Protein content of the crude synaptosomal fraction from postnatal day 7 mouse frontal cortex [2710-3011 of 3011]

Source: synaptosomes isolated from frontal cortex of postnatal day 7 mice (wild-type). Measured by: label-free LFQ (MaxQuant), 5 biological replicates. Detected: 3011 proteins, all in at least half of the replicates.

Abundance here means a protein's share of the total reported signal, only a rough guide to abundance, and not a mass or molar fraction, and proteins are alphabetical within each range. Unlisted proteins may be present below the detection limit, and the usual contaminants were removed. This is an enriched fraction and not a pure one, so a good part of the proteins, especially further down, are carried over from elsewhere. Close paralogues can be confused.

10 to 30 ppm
Abcb7 (Iron-sulfur clusters transporter ABCB7, mitochondrial)
Abhd10 (Palmitoyl-protein thioesterase ABHD10, mitochondrial)
Ablim2 (Actin-binding LIM protein 2)
Acap3 (Arf-GAP with coiled-coil, ANK repeat and PH domain-containing protein)
Acbd5 (Acyl-CoA-binding domain-containing protein 5)
Acsf3 (Malonate--CoA ligase ACSF3, mitochondrial)
Acss1 (Acetyl-coenzyme A synthetase 2-like, mitochondrial)
Acss2 (Acetyl-coenzyme A synthetase, cytoplasmic)
Actl6b (Actin-like protein 6B)
Actn2 (Alpha-actinin-2)
Adcy9 (Adenylate cyclase type 9)
Adcyap1r1 (Pituitary adenylate cyclase-activating polypeptide type I receptor)
Adissp (Adipose-secreted signaling protein)
Ago1 (Protein argonaute-1)
Ahi1 (Jouberin)
Akr1b8 (Aldose reductase-related protein 2)
Ampd2 (AMP deaminase 2)
Anapc1 (Anaphase-promoting complex subunit 1)
Ankle2 (Ankyrin repeat and LEM domain-containing protein 2)
Anxa11 (Annexin A11)
Apc2 (Adenomatous polyposis coli protein 2)
Apip (Methylthioribulose-1-phosphate dehydratase)
Aplp2 (Amyloid beta precursor like protein 2)
Apoh (Beta-2-glycoprotein 1)
Apool (MICOS complex subunit Mic27)
Arfgef1 (Brefeldin A-inhibited guanine nucleotide-exchange protein 1)
Arhgef11 (Rho guanine nucleotide exchange factor 11)
Arl1 (ADP-ribosylation factor-like protein 1)
Armc8 (Armadillo repeat-containing protein 8)
Asap1 (Arf-GAP with SH3 domain, ANK repeat and PH domain-containing protein 1)
Bcar1 (Breast cancer anti-estrogen resistance protein 1)
Btbd17 (BTB/POZ domain-containing protein 17)
Cacna1b (Voltage-dependent N-type calcium channel subunit alpha-1B)
Cacnb4 (Voltage-dependent L-type calcium channel subunit beta-4)
Cald1 (Caldesmon 1)
Carmil3 (Capping protein, Arp2/3 and myosin-I linker protein 3)
Ccar1 (Cell division cycle and apoptosis regulator protein 1)
Ccdc177 (Coiled-coil domain-containing protein 177)
Ccdc50 (Coiled-coil domain-containing protein 50)
Ccdc93 (Coiled-coil domain-containing protein 93)
Cdc16 (Cell division cycle protein 16 homolog)
Cdh6 (Cadherin-6)
Cdk5r2 (Cyclin-dependent kinase 5 activator 2)
Cdkl5 (Cyclin-dependent kinase-like 5)
Cdkn1b (Cyclin-dependent kinase inhibitor 1B)
Cemip2 (Cell surface hyaluronidase)
Cenpv (Centromere protein V)
Cetn2 (Centrin-2)
Chchd4 (Mitochondrial intermembrane space import and assembly protein 40)
Clpx (ATP-dependent clpX-like chaperone, mitochondrial)
Cnot9 (CCR4-NOT transcription complex subunit 9)
Colgalt1 (Procollagen galactosyltransferase 1)
Cox7a2 (Cytochrome c oxidase subunit 7A2, mitochondrial)
Crabp1 (Cellular retinoic acid-binding protein 1)
Crat (Carnitine O-acetyltransferase)
Creld2 (Protein disulfide isomerase Creld2)
Csnk1g1 (Casein kinase I isoform gamma-1)
Cul4b (Cullin-4B)
Cyld (Ubiquitin carboxyl-terminal hydrolase CYLD)
Dars2 (Aspartate--tRNA ligase, mitochondrial)
Dcc (Netrin receptor DCC)
Ddx21 (Nucleolar RNA helicase 2)
Dgkb (Diacylglycerol kinase beta)
Dgkz (Diacylglycerol kinase zeta)
Dicer1 (Endoribonuclease Dicer)
Dlg2 (Discs large MAGUK scaffold protein 2)
Dlgap2 (Disks large-associated protein 2)
Dmwd (Dystrophia myotonica WD repeat-containing protein)
Dnajc10 (DnaJ homolog subfamily C member 10)
Dpp6 (A-type potassium channel modulatory protein DPP6)
Dut (Deoxyuridine 5'-triphosphate nucleotidohydrolase)
Eci1 (Enoyl-CoA delta isomerase 1, mitochondrial)
Edc3 (Enhancer of mRNA-decapping protein 3)
Eipr1 (EARP and GARP complex-interacting protein 1)
Elapor2 (Endosome/lysosome-associated apoptosis and autophagy regulator family member 2)
Ephb6 (Ephrin type-B receptor 6)
Epn3 (Epsin-3)
Fam114a2 (Protein FAM114A2)
Fam117b (Protein FAM117B)
Fam124a (Family with sequence similarity 124, member A)
Fam136a (Protein FAM136A)
Fam8a1 (Family with sequence similarity 8, member A1)
Fbl (rRNA 2'-O-methyltransferase fibrillarin)
Fen1 (Flap endonuclease 1)
Fibp (Acidic fibroblast growth factor intracellular-binding protein)
Fn1 (Fibronectin)
Fndc3a (Fibronectin type-III domain-containing protein 3A)
Fubp3 (Far upstream element (FUSE) binding protein 3)
Galnt1 (Polypeptide N-acetylgalactosaminyltransferase 1)
Gba2 (Non-lysosomal glucosylceramidase)
Gfer (FAD-linked sulfhydryl oxidase ALR)
Gfpt1 (Glutamine--fructose-6-phosphate aminotransferase [isomerizing] 1)
Gkap1 (G kinase-anchoring protein 1)
Gldc (Glycine dehydrogenase (decarboxylating), mitochondrial)
Golga5 (Golgin subfamily A member 5)
Gpc4 (Glypican-4)
Gpc6 (Glypican-6)
Gpd1 (Glycerol-3-phosphate dehydrogenase [NAD(+)], cytoplasmic)
Gramd4 (GRAM domain-containing protein 4)
Grsf1 (G-rich sequence factor 1)
Gsta4 (Glutathione S-transferase A4)
Gtf2e1 (General transcription factor IIE subunit 1)
H1-4 (Histone H1.4)
H1-5 (Histone H1.5)
H1f10 (H1 histone family, member X)
H2az2/H2az1 (Histone H2A.V)
Hars2 (Histidine--tRNA ligase, mitochondrial)
Hist1h2af/H2aj/H2ac15/… (Histone H2A type 1-F)
Hnrnpc (Heterogeneous nuclear ribonucleoproteins C1/C2)
Hnrnph3 (Heterogeneous nuclear ribonucleoprotein H3)
Htt (Huntingtin)
Iba57 (Iron-sulfur cluster assembly factor IBA57, mitochondrial)
Igf1r (Insulin-like growth factor 1 receptor)
Igf2r (Cation-independent mannose-6-phosphate receptor)
Ighg2c (Immunoglobulin heavy constant gamma 2C)
Itga6 (Integrin alpha-6)
Kbtbd11 (Kelch repeat and BTB domain-containing protein 11)
Kcnab2 (Voltage-gated potassium channel subunit beta-2)
Kcnb1 (Potassium voltage-gated channel subfamily B member 1)
Kng1 (Kininogen-1)
Kpna2 (Importin subunit alpha-1)
Lima1 (LIM domain and actin-binding protein 1)
Lin7b (Protein lin-7 homolog B)
Lrfn5 (Leucine-rich repeat and fibronectin type-III domain-containing protein 5)
Lrp8 (Low-density lipoprotein receptor-related protein 8)
Lrrtm1 (Leucine-rich repeat transmembrane neuronal protein 1)
Lsm14a (Protein LSM14 homolog A)
Macrod1 (ADP-ribose glycohydrolase MACROD1)
Macroh2a1 (Core histone macro-H2A.1)
Macroh2a2 (Core histone macro-H2A.2)
Map4k4 (Mitogen-activated protein kinase kinase kinase kinase 4)
Map9 (Microtubule-associated protein 9)
Mbp (Myelin basic protein)
Mex3a (Mex3 RNA binding family member A)
Micu3 (Calcium uptake protein 3, mitochondrial)
Mob1b/Mob1a (MOB kinase activator 1B)
Mon2 (Protein MON2 homolog)
Mrc1 (Macrophage mannose receptor 1)
Mrpl2 (Large ribosomal subunit protein uL2m)
Mrpl38 (Large ribosomal subunit protein mL38)
Mrpl47 (Large ribosomal subunit protein uL29m)
Mrpl55 (Large ribosomal subunit protein mL55)
Mrps31 (Small ribosomal subunit protein mS31)
Mtif2 (Translation initiation factor IF-2, mitochondrial)
Mtpap (Poly(A) RNA polymerase, mitochondrial)
Nasp (Nuclear autoantigenic sperm protein)
Nefh (Neurofilament heavy polypeptide)
Nop58 (Nucleolar protein 58)
Nptx1 (Neuronal pentraxin-1)
Nptxr (Neuronal pentraxin receptor)
Nrn1 (Neuritin)
Nt5dc2 (5'-nucleotidase domain containing 2)
Nudt5 (ADP-sugar pyrophosphatase)
Nup93 (Nuclear pore complex protein Nup93)
Nxn (Nucleoredoxin)
Ociad2 (OCIA domain-containing protein 2)
Omp (Olfactory marker protein)
Otud4 (OTU domain-containing protein 4)
P4ha1 (Prolyl 4-hydroxylase subunit alpha-1)
Pacs2 (Phosphofurin acidic cluster sorting protein 2)
Pak6 (Serine/threonine-protein kinase PAK 6)
Pcyt1b (Choline-phosphate cytidylyltransferase B)
Pdcd4 (Programmed cell death protein 4)
Pde10a (cAMP and cAMP-inhibited cGMP 3',5'-cyclic phosphodiesterase 10A)
Pde1a (Dual specificity calcium/calmodulin-dependent 3',5'-cyclic nucleotide phosphodiesterase 1A)
Pde1b (Dual specificity calcium/calmodulin-dependent 3',5'-cyclic nucleotide phosphodiesterase 1B)
Phactr1 (Phosphatase and actin regulator 1)
Phf5a (PHD finger-like domain-containing protein 5A)
Pi4ka (Phosphatidylinositol 4-kinase alpha)
Pik3r1 (Phosphatidylinositol 3-kinase regulatory subunit alpha)
Pik3r4 (Phosphoinositide 3-kinase regulatory subunit 4)
Pithd1 (PITH domain-containing protein 1)
Pkn1 (Serine/threonine-protein kinase N1)
Plcl1 (Inactive phospholipase C-like protein 1)
Pls3 (Plastin-3)
Poldip3 (Polymerase delta-interacting protein 3)
Ppfia1 (Ppfia1 protein)
Ppm1f (Protein phosphatase 1F)
Ppox (Protoporphyrinogen oxidase)
Ppp1r13b (Apoptosis-stimulating of p53 protein 1)
Ptbp1 (Polypyrimidine tract-binding protein 1)
Ptk7 (Inactive tyrosine-protein kinase 7)
Ptp4a1 (Protein tyrosine phosphatase type IVA 1)
Ptpmt1 (Phosphatidylglycerophosphatase and protein-tyrosine phosphatase 1)
Ptpn12 (Tyrosine-protein phosphatase non-receptor type 12)
Ptprj (Receptor-type tyrosine-protein phosphatase eta)
Pzp (Pregnancy zone protein)
Rab15 (Ras-related protein Rab-15)
Rab3gap1 (Rab3 GTPase-activating protein catalytic subunit)
Rapgef4 (Rap guanine nucleotide exchange factor 4)
Rars2 (Probable arginine--tRNA ligase, mitochondrial)
Rftn1 (Raftlin)
Rftn2 (Raftlin-2)
Rimbp2 (RIMS-binding protein 2)
Rnf114 (E3 ubiquitin-protein ligase RNF114)
Rps6ka5 (Ribosomal protein S6 kinase alpha-5)
Rrm1 (Ribonucleoside-diphosphate reductase large subunit)
Rtn4r (Reticulon-4 receptor)
Rwdd4 (RWD domain-containing protein 4)
Ryr2 (Ryanodine receptor 2)
S100a16 (Protein S100-A16)
Sarnp (SAP domain-containing ribonucleoprotein)
Sbds (Ribosome maturation protein SBDS)
Scn2b (Sodium channel regulatory subunit beta-2)
Sco1 (Protein SCO1 homolog, mitochondrial)
Scrib (Protein scribble homolog)
Sdk2 (Protein sidekick-2)
Sdr39u1 (Epimerase family protein SDR39U1)
Sec11a (Signal peptidase complex catalytic subunit SEC11A)
Serpini1 (Neuroserpin)
Sf3b1 (Splicing factor 3B subunit 1)
Sfr1 (Swi5-dependent recombination DNA repair protein 1 homolog)
Sfrp1 (Secreted frizzled-related protein 1)
Sh3bgrl2 (SH3 domain-binding glutamic acid-rich-like protein 2)
Sipa1l1 (Signal-induced proliferation-associated 1-like protein 1)
Skic8 (Superkiller complex protein 8)
Slc17a7 (Vesicular glutamate transporter 1)
Slc4a1 (Band 3 anion transport protein)
Slc4a8 (Electroneutral sodium bicarbonate exchanger 1)
Slc6a17 (Sodium-dependent neutral amino acid transporter SLC6A17)
Smad2/Smad3/Smad9 (Mothers against decapentaplegic homolog 2)
Smarca4 (SWI/SNF-related matrix-associated actin-dependent regulator of chromatin subfamily A member 4)
Smarcal1 (SWI/SNF-related matrix-associated actin-dependent regulator of chromatin subfamily A-like protein 1)
Smarcc2 (SWI/SNF complex subunit SMARCC2)
Smc1a (Structural maintenance of chromosomes protein 1A)
Smyd5 (Protein-lysine N-trimethyltransferase SMYD5)
Snap23 (Synaptosomal-associated protein 23)
Snrpb/Snrpn (Small nuclear ribonucleoprotein-associated protein B)
Sptb (Spectrin beta chain, erythrocytic)
Srpra (Signal recognition particle receptor subunit alpha)
Srsf6 (Serine/arginine-rich splicing factor 6)
Stim1 (Stromal interaction molecule 1)
Strbp (Spermatid perinuclear RNA-binding protein)
Stxbp5l (Syntaxin-binding protein 5-like)
Syngap1 (Ras/Rap GTPase-activating protein SynGAP)
Synpo (Synaptopodin)
Tars2 (Threonine--tRNA ligase, mitochondrial)
Tbr1 (T-box brain protein 1)
Tdrd3 (Tudor domain-containing protein 3)
Tjp1 (Tight junction protein 1)
Tmem63b (Mechanosensitive cation channel TMEM63B)
Tmod3 (Tropomodulin-3)
Tmpo (Lamina-associated polypeptide 2, isoforms beta/delta/epsilon/gamma)
Top1 (DNA topoisomerase 1)
Top2b (DNA topoisomerase 2-beta)
Tp53bp1 (TP53-binding protein 1)
Tpr (Nucleoprotein TPR)
Traf3 (TNF receptor-associated factor 3)
Trir (Telomerase RNA component interacting RNase)
Ttc7b (Tetratricopeptide repeat protein 7B)
Tubgcp2 (Gamma-tubulin complex component 2)
Ufl1 (E3 UFM1-protein ligase 1)
Usp19 (Ubiquitin carboxyl-terminal hydrolase 19)
Vps41 (Vacuolar protein sorting-associated protein 41 homolog)
Wasf3 (Actin-binding protein WASF3)
Washc5 (WASH complex subunit 5)
Wbp11 (WW domain-binding protein 11)
Zdhhc5 (Palmitoyltransferase ZDHHC5)
Zfr (Zinc finger RNA-binding protein)
Zfyve27 (Protrudin)
Zwint (Outer kinetochore KNL1 complex subunit ZWINT)
Zyg11b (Protein zyg-11 homolog B)

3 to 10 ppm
A0A0G2JEA5
Abcg2 (Broad substrate specificity ATP-binding cassette transporter ABCG2)
Acin1 (Apoptotic chromatin condensation inducer in the nucleus)
Ajm1 (Apical junction component 1 homolog)
Akt1s1 (Proline-rich AKT1 substrate 1)
Anpep (Aminopeptidase N)
Anxa3 (Annexin A3)
Bltp3b (Bridge-like lipid transfer protein family member 3B)
Ccser1 (Serine-rich coiled-coil domain-containing protein 1)
Coq5 (2-methoxy-6-polyprenyl-1,4-benzoquinol methylase, mitochondrial)
Cpt1c (Palmitoyl thioesterase CPT1C)
Cracdl (Capping protein inhibiting regulator of actin like)
Dchs1 (Protocadherin-16)
Dpp7 (Dipeptidyl peptidase 2)
Fbxo2 (F-box only protein 2)
Flnb (Filamin-B)
Gpc2 (Glypican-2)
Gpr158 (Metabotropic glycine receptor)
Herc2 (E3 ubiquitin-protein ligase HERC2)
Hmbs (Porphobilinogen deaminase)
Igf2bp2 (Insulin-like growth factor 2 mRNA-binding protein 2)
Igf2bp3 (Insulin-like growth factor 2 mRNA-binding protein 3)
Itpka (Inositol-trisphosphate 3-kinase A)
Klhdc4 (Kelch domain-containing protein 4)
Lyar (Cell growth-regulating nucleolar protein)
Msi1 (RNA-binding protein Musashi homolog 1)
Mybbp1a (Myb-binding protein 1A)
Nes (Nestin)
Pcna (Proliferating cell nuclear antigen)
Plch2 (1-phosphatidylinositol 4,5-bisphosphate phosphodiesterase eta-2)
Qrsl1 (Glutamyl-tRNA(Gln) amidotransferase subunit A, mitochondrial)
Ranbp2 (E3 SUMO-protein ligase RanBP2)
Reps2 (RalBP1-associated Eps domain-containing protein 2)
Safb/Safb2 (Scaffold attachment factor B1)
Shank3 (SH3 and multiple ankyrin repeat domains protein 3)
Spag7 (Sperm-associated antigen 7)
Triobp (TRIO and F-actin-binding protein)
Ubxn7 (UBX domain-containing protein 7)

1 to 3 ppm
Cntnap1 (Contactin-associated protein 1)
Igf2bp1 (Insulin-like growth factor 2 mRNA-binding protein 1)